## DBF4 – Protein DBF4 homolog A in Homo sapiens

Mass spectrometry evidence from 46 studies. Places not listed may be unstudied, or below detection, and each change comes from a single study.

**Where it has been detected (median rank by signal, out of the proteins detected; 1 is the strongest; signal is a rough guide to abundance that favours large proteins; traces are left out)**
- germinal vesicle oocytes | rank 1600 of 6000 (1 study)
- blastocyst | rank 1800 of 5800 (1 study)
- 2-cell embryo | rank 2000 of 6100 (1 study)
- MAST109 cells | rank 4600 of 8700 (1 study)
- OVCAR-8 cells | rank 4000 of 6600 (1 study)
- U937 cells | rank 4400 of 7300 (1 study)
- K562 cells | rank 4700 of 7500 (2 studies, 4100 to 5400)
- Mast97 cells | rank 5200 of 8700 (1 study)
- T-ALL cells | rank 4800 of 7500 (1 study)
- LP-1 cells | rank 5100 of 8100 (1 study)
- RC-K8 cells | rank 5100 of 7800 (1 study)
- embryoid bodies | rank 5700 of 9500 (1 study)
- induced pluripotent stem cells | rank 5500 of 8800 (2 studies, 5200 to 5800)
- cancer cell lines | rank 5100 of 7300 (1 study)
- SH-SY5Y cells | rank 6000 of 8700 (1 study)
- embryonic stem cells | rank 6100 of 9000 (1 study)
- D283 Med cells | rank 6400 of 9600 (1 study)
- 1321N1 cells | rank 6800 of 11000 (1 study)
- Huh7 cells | rank 6900 of 11000 (1 study)
- HCT116 cells | rank 7400 of 11000 (1 study)

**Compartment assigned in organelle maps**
- nucleus | NCI-H1568 cells, NCI-H1975 cells, NCI-H2009 cells, NCI-H727 cells

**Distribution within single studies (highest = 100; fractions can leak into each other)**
- haematopoietic and lymphoid cancer cell lines 100, autonomic ganglia cancer cell lines 98, soft tissue cancer cell lines 77, pleura cancer cell lines 70, down to thyroid cancer cells 34
- MDA-MB-453 cells 100, HCC1599 cells 96, MDA-MB-231 cells 84, BT-549 cells 70, down to SUM185PE cells 42
- fractions of HEK293T cells: SEC61b-positive ER membrane vesicles 100, microsomes 23, whole 12

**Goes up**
- primary B cells isolated from human peripheral blood and cultured; EBV infection (4 days) vs uninfected: 4.5x (n=3)
- primary B cells isolated from human peripheral blood and cultured; EBV infection (7 days) vs uninfected: 4.9x (n=3)
- primary B cells isolated from human peripheral blood and cultured; EBV infection (14 days) vs uninfected: 3.6x (n=3)
- primary B cells isolated from human peripheral blood and cultured; EBV infection (28 days) vs uninfected: 3x (n=3)
- human HMC3 microglial cells; narciclasine (24 h) vs DMSO: 2.4x (n=3)
- human JMSU1 bladder cancer cells; erdafitinib-resistant vs parental: 1.5x (n=3)
- early-stage non-small cell lung cancer tumours; squamous cell carcinoma vs adenocarcinoma: 1.7x (n=32)
- early-stage non-small cell lung cancer tumours; large cell carcinoma vs adenocarcinoma: 1.6x (n=22)
- early-stage non-small cell lung cancer tumours; large cell neuroendocrine carcinoma vs adenocarcinoma: 2.3x (n=10)
- human MEL202 uveal melanoma cells with SF3B1 R625G mutation; talazoparib (50 nM, 48 h) vs DMSO: 1.5x (n=3)
- human PaTu-8902 pancreatic cancer cells; 500 nM brequinar (24 h) vs DMSO: 1.4x (n=3)
- human PaTu-8902 pancreatic cancer cells; 5 uM brequinar (24 h) vs DMSO: 1.5x (n=3)
- human U251 glioblastoma cells under continuous temozolomide treatment; temozolomide for 3 days vs untreated: 1.6x (n=5)
- human U251 glioblastoma cells under continuous temozolomide treatment; temozolomide for 6 days vs untreated: 1.8x (n=5)
- human U251 glioblastoma cells under continuous temozolomide treatment; temozolomide for 21 days vs untreated: 2.4x (n=5)

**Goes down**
- embryoid bodies differentiated from human HS980 embryonic stem cells vs human HS980 embryonic stem cells; embryoid body differentiation vs undifferentiated stem cells: 1.9x (n=3)
- human HT29 colorectal cancer cells; PHD2 and GSTP1 double knockout vs control: quantified only in Control (n=3)
- NP-40-soluble proteins of human K562 cells; heat shock (2 h recovery) vs mock shock: 2x (n=3)
- human MM.1S multiple myeloma cells; palbociclib (24 h) vs DMSO: 1.8x (n=2)
- human MM.1S multiple myeloma cells; YKL-06-102 (24 h) vs DMSO: 1.8x (n=2)
- human MM.1S multiple myeloma cells; E14 (1 µM, 18 h) vs DMSO: 2.2x (n=4)
- human PANC-1 pancreatic cancer cells; RMC-7977 (24 h) vs DMSO: 1.7x (n=3)
- human PANC-1 pancreatic cancer cells; RMC-7977 (168 h) vs DMSO: 2.2x (n=3)

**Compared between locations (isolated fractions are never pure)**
- human neural stem cells; nucleus vs whole cell input: 2.1x higher (n=4)

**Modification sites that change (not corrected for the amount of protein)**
- K140 acetylation (Q9UBU7): human HAP1 cells; MS-275 (3 µM, 6 h) vs untreated: 1.4x lower (n=3)
- K140 acetylation (Q9UBU7): human HAP1 cells; MS-275 (3 µM, 24 h) vs untreated: 1.3x lower (n=3)
- S354 phosphorylation (Q9UBU7): human BT-474 cells; 10% serum (10 min) vs untreated: 1.8x higher (n=4)
- S354 phosphorylation (Q9UBU7): human DLD-1 cells; 10% serum (10 min) vs untreated: 37x higher (n=4)
- S359 phosphorylation (Q9UBU7): human cardiac myocytes (HCM) in culture; 10% serum (10 min) vs untreated: 7.2x lower (n=4)
- S359 phosphorylation (Q9UBU7): human NCI-H358 lung cancer cells; MRTX1257 (24 h) vs DMSO: 2.4x lower (n=4)
- S359 phosphorylation (Q9UBU7): human HMEC-1 microvascular endothelial cells; cardiac progenitor cell EVs (30 min) vs PBS: 1.6x lower (n=3)
- S359 phosphorylation (Q9UBU7): human Jurkat T cells; activation for 18 h vs unstimulated: 1.7x higher (n=3)
- S359 phosphorylation (Q9UBU7): human MIA PaCa-2 pancreatic cancer cells; MRTX1257 (24 h) vs DMSO: 1.7x lower (n=4)
- S359 phosphorylation (Q9UBU7): human PANC-1 pancreatic carcinoma cells; vvDD-IL2 vaccinia virus infection vs mock: 1.4x lower (n=4)
- S359 phosphorylation (Q9UBU7): human RPE1 epithelial cells; DYRK1B-SFB overexpression (doxycycline, 36 h) vs DYRK1B control line: 1.3x lower (n=2)
- S359 phosphorylation (Q9UBU7): human RPE-1 retinal pigment epithelial cells; DYRK1A(WT)-SFB overexpression vs parental: 4.3x lower (n=4)
- S359 phosphorylation (Q9UBU7): human RPE-1 retinal pigment epithelial cells; kinase-dead DYRK1A(K188R)-SFB vs wild-type DYRK1A-SFB overexpression: 4.3x higher (n=4)
- S359 phosphorylation (Q9UBU7): human pluripotent stem cells differentiating into cerebral organoids; 4 days vs 0 min of differentiation: 1.3x lower (n=4)
- S359 phosphorylation (Q9UBU7): human pluripotent stem cells differentiating into cerebral organoids; 8 days vs 0 min of differentiation: 1.7x lower (n=4)
- S359 phosphorylation (Q9UBU7): human SW837 colorectal cancer cells; MRTX1257 (24 h) vs DMSO: 1.4x lower (n=4)
- S381 phosphorylation (Q9UBU7): FACS-sorted erythroid cells from in vitro differentiation of human CD34+ hematopoietic stem and progenitor cells; orthochromatic stage vs polychromatophilic stage: 2.7x lower (n=4)
- S381 phosphorylation (Q9UBU7): human NCI-H358 lung cancer cells; MRTX1257 (24 h) vs DMSO: 1.9x lower (n=4)
- S381 phosphorylation (Q9UBU7): human MIA PaCa-2 pancreatic cancer cells; MRTX1257 (24 h) vs DMSO: 1.8x lower (n=4)
- S381 phosphorylation (Q9UBU7): human pancreatic ductal adenocarcinoma cells; copanlisib (24 h) vs vehicle control (24 h): 2.1x lower (n=3)
- S381 phosphorylation (Q9UBU7): human pancreatic ductal adenocarcinoma cells; copanlisib plus subasumstat (24 h) vs vehicle control (24 h): 1.6x lower (n=3)
- S381 phosphorylation (Q9UBU7): human pluripotent stem cells differentiating into cerebral organoids; 8 days vs 0 min of differentiation: 1.5x lower (n=4)
- S381 phosphorylation (Q9UBU7): human SW-480 colorectal adenocarcinoma cells; LB-100 (4 µM, 12 h) vs untreated: 1.6x higher (n=4)
- S381 phosphorylation (Q9UBU7): human U251 glioblastoma cells; 10 µM ALGERNON (72 h) vs untreated: 1.6x higher (n=4)
- S413 phosphorylation (Q9UBU7): human MCF7 breast cancer cells; long-term estrogen-deprived (LTED) vs parental, both serum-starved and unstimulated: 3.2x higher (n=3)
- S413 and/or S420 phosphorylation (Q9UBU7): human iPSC-derived alveolar epithelial type 2 cells carrying doxycycline-inducible KRAS G12D; doxycycline-induced KRAS G12D vs vehicle: 1.4x lower (n=4)
- S420 phosphorylation (Q9UBU7): human ML-1 cells; 10% serum (10 min) vs untreated: 2.2x lower (n=4)
- S420 phosphorylation (Q9UBU7): human pluripotent stem cells differentiating into cerebral organoids; 8 days vs 0 min of differentiation: 1.5x lower (n=4)
- S508 phosphorylation (Q9UBU7): human NCI-H358 lung cancer cells; MRTX1257 (24 h) vs DMSO: 1.7x lower (n=4)
- S508 phosphorylation (Q9UBU7): human OVCAR5 ovarian cancer cells; cisplatin for 24 h vs untreated, V5 control cells: quantified only in V5 untreated (n=4)
- S508 phosphorylation (Q9UBU7): human OVCAR5 ovarian cancer cells; cisplatin for 24 h vs untreated, V5-CT45 cells: quantified only in CT45 untreated (n=4)
- S539 phosphorylation (Q9UBU7): human OVCAR5 ovarian cancer cells; cisplatin for 24 h vs untreated, V5-CT45 cells: 1.7x higher (n=4)
- S571 phosphorylation (Q9UBU7): human PANC-1 pancreatic carcinoma cells; vvDD-IL2 vaccinia virus infection vs mock: 1.4x lower (n=4)
- T345 phosphorylation (Q9UBU7): human HaCaT cells; 10% serum (10 min) vs untreated: 4.4x lower (n=4)
- T345 phosphorylation (Q9UBU7): human RPE-1 retinal pigment epithelial cells; DYRK1A(WT)-SFB overexpression vs parental: 7.4x lower (n=4)
- T345 phosphorylation (Q9UBU7): human RPE-1 retinal pigment epithelial cells; kinase-dead DYRK1A(K188R)-SFB vs wild-type DYRK1A-SFB overexpression: 7.5x higher (n=4)
- T345 phosphorylation (Q9UBU7): human SW-480 colorectal adenocarcinoma cells; LB-100 (4 µM, 12 h) vs untreated: 2x lower (n=4)
- T510 phosphorylation (Q9UBU7): human pluripotent stem cells differentiating into cerebral organoids; 8 days vs 0 min of differentiation: 1.3x lower (n=4)